## Vitis vinifera VIT_07s0005g00290 – UspA domain-containing protein

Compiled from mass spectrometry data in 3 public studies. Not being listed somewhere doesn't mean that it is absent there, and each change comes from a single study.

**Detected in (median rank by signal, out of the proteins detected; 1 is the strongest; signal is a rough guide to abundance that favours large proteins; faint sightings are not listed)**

leaf petiole (Vitis vinifera with Grapevine red blotch virus)	no. 450 of 4000 (1 study)
leaf petiole	no. 460 of 3900 (1 study)
young leaf	no. 470 of 2400 (1 study)
young leaf (Vitis vinifera with Grapevine red blotch virus)	no. 590 of 2400 (1 study)
berry skin (Vitis vinifera with Vitis berlandieri with Vitis riparia)	no. 570 of 1000 (1 study)
berry skin	no. 620 of 1000 (1 study)
leaf	no. 1200 of 2900 (1 study)
leaf (Vitis vinifera with Grapevine red blotch virus)	no. 1400 of 3000 (1 study)

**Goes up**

veraison vs pre-veraison, in berry mesocarp of Niagara Rosada grapevine: 12x (n=3)
post-veraison vs pre-veraison, in berry mesocarp of Niagara Rosada grapevine: 26x (n=3)
post-veraison vs veraison, in berry mesocarp of Niagara Rosada grapevine: 2.1x (n=3)